**Single-strand selective monofunctional uracil DNA glycosylase (SMUG1), Homo sapiens**

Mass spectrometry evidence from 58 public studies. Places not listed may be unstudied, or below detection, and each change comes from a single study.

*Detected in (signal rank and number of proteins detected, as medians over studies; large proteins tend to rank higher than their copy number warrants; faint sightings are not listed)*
- ovarian tumor: no. 1500 of 6400 (1 study)
- jejunal enteroids: no. 2800 of 6700 (1 study)
- neurons: no. 2900 of 5800 (1 study)
- neural progenitor cells: no. 3100 of 5700 (1 study)
- double-positive cells: no. 3200 of 5800 (1 study)
- induced pluripotent stem cells: no. 4100 of 7900 (1 study)
- medulloblastoma tumor: no. 4300 of 8300 (1 study)
- jejunal enterocytes: no. 3800 of 6200 (1 study)
- Caco-2 cells: no. 3500 of 5200 (1 study)
- cerebral organoids: no. 4200 of 7300 (2 studies, 4000 to 4500)
- SH-SY5Y cells: no. 4700 of 9000 (6 studies, 4100 to 6400)
- medulloblastoma: no. 4400 of 7700 (2 studies, 4200 to 4600)
- EBC-1 cells: no. 4300 of 7100 (1 study)
- RKO cells: no. 4000 of 5900 (1 study)
- HEK293T cells: no. 4700 of 8100 (5 studies, 3000 to 5600)
- articular chondrocytes: no. 4400 of 7200 (1 study)
- induced neurons: no. 4400 of 7000 (2 studies, 3700 to 5000)
- NCI-H660 cells: no. 5100 of 9500 (1 study)
- HEK293 cells: no. 5000 of 9000 (3 studies, 4700 to 6000)
- iPSC-derived neurons: no. 4700 of 7600 (2 studies)
- HMC3 cells: no. 4900 of 8200 (1 study)
- KCNR cells: no. 5100 of 8700 (1 study)
- MAST109 cells: no. 5200 of 8700 (1 study)
- skin tumor: no. 4500 of 6500 (1 study)
- iPSC-derived dopaminergic neurons: no. 5300 of 8800 (1 study)
- mobilized peripheral blood CD34+ cells: no. 5300 of 8300 (1 study)
- MCF-7 cells: no. 5200 of 7700 (2 studies, 5000 to 5400)
- SK-MEL-28 cells: no. 6200 of 11000 (1 study)
- U2OS cells: no. 5900 of 9300 (2 studies, 5100 to 6600)
- SK-N-BE(2) cells: no. 5300 of 7600 (1 study)
- Mast97 cells: no. 5900 of 8700 (1 study)
- prostate cancer cells: no. 6400 of 9600 (1 study)
- LNCaP cells: no. 6200 of 8800 (1 study)
- iPSC-derived cardiomyocytes: no. 7300 of 11000 (1 study)
- Merkel cell carcinoma xenograft tumor (Homo sapiens with Mus musculus): no. 7300 of 11000 (1 study)

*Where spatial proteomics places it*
- cytosol, including cytoskeleton (UniProt gives nucleus): U251 cells
- cytosol (UniProt gives nucleus): HEK293 cells

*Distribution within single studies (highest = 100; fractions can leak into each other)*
- autonomic ganglia cancer cell lines 100, haematopoietic and lymphoid cancer cell lines 87, stomach cancer cell lines 67, skin cancer cell lines 65, down to thyroid cancer cells 30
- SUM185PE cells 100, HCC1599 cells 48, HCC1937 cells 48, MDA-MB-453 cells 43, down to MDA-MB-468 cells 22

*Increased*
- 10-week cortical organoids differentiated from human induced pluripotent stem cells vs human induced pluripotent stem cells (UCLiOO017-A-1 line) | cortical organoids (IDMA medium) vs undifferentiated iPSCs | quantified only in IDMA organoid (n=3)
- cultured human cells (FamC set) | Torin vs DMSO | 1.3-fold (n=4)
- human neural stem cells differentiated in culture for 14 days vs human neural stem cells in culture | 14 days of differentiation (PBS) vs undifferentiated | quantified only in PBS (n=3)
- H9 human embryonic stem cells differentiating into induced neurons by NGN2 induction | day 1 vs day 0 of neuronal differentiation | 1.4-fold (n=2)
- H9 human embryonic stem cells differentiating into induced neurons by NGN2 induction | day 2 vs day 0 of neuronal differentiation | 2-fold (n=2)
- H9 human embryonic stem cells differentiating into induced neurons by NGN2 induction | day 4 vs day 0 of neuronal differentiation | 2.7-fold (n=2)
- H9 human embryonic stem cells differentiating into induced neurons by NGN2 induction | day 6 vs day 0 of neuronal differentiation | 2.9-fold (n=2); this study has 3 more such comparisons
- human iPSC-derived cells carrying doxycycline-inducible NGN2, cultured feeder-free | day 7 of neuronal induction vs undifferentiated iPSCs | quantified only in Day 7 neurons (n=3)
- human iPSC-derived cells carrying doxycycline-inducible NGN2, cultured feeder-free | day 14 of neuronal induction vs undifferentiated iPSCs | quantified only in Day 14 neurons (n=3)
- human induced pluripotent stem cells differentiated into keratinocytes in culture | day 17 of differentiation vs day 0 | 2.1-fold (n=5)
- human LUHMES cells differentiated towards neurons in culture | day 15 of differentiation vs day 0, wild type | quantified only in WT day 15 (n=3)
- human ReNcell neural stem cells differentiated into neurons | day 8 vs day 0 of neuronal induction, 2D culture | 1.9-fold (n=2)
- human ReNcell neural stem cells differentiated into neurons | day 18 vs day 0 of neuronal induction, 2D culture | 1.6-fold (n=2)
- human ReNcell neural stem cells differentiated into neurons | day 3 vs day 0 of neuronal induction, 3D culture | 1.7-fold (n=2)
- human ReNcell neural stem cells differentiated into neurons | day 8 vs day 0 of neuronal induction, 3D culture | 1.6-fold (n=2)
- human SH-SY5Y neuroblastoma cells | differentiated vs undifferentiated, wild type | 2-fold (n=3)
- human SH-SY5Y neuroblastoma cells | differentiation for 10 days vs undifferentiated, wild type | 1.5-fold (n=3)
- human naive pluripotent stem cells differentiated in 2D culture toward trophectoderm | 2% DMSO vs N2B27 medium without DMSO | 2-fold

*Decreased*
- human A375 melanoma cells | CR-1-31-B (10 nM, 36 h) vs DMSO | 2.8-fold (n=4)
- primary B cells isolated from human peripheral blood and cultured | EBV infection (2 days) vs uninfected | 1.8-fold (n=3)
- primary B cells isolated from human peripheral blood and cultured | EBV infection (4 days) vs uninfected | 4-fold (n=3)
- primary B cells isolated from human peripheral blood and cultured | EBV infection (7 days) vs uninfected | 4.5-fold (n=3)
- primary B cells isolated from human peripheral blood and cultured | EBV infection (14 days) vs uninfected | 3.7-fold (n=3)
- primary B cells isolated from human peripheral blood and cultured | EBV infection (28 days) vs uninfected | 3.7-fold (n=3)
- human HCT-116 colon cancer cells | CB039 (24 h) vs DMSO | 1.9-fold (n=4)
- human HMC3 microglial cells | Torin2 (24 h) vs DMSO | 3.3-fold (n=3)
- human PANC-1 pancreatic cancer cells | RMC-7977 (168 h) vs DMSO | 1.6-fold (n=3)
- in vitro differentiated human SGBS adipocytes | 10 µM TBBPA vs DMSO (4 days) | 1.9-fold (n=4)

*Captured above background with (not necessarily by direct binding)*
- anti-FLAG pull-downs from human HEK293T cells | FLAG-USP19 pull-down vs FLAG-MXRA8 pull-down | 3.1-fold (n=4)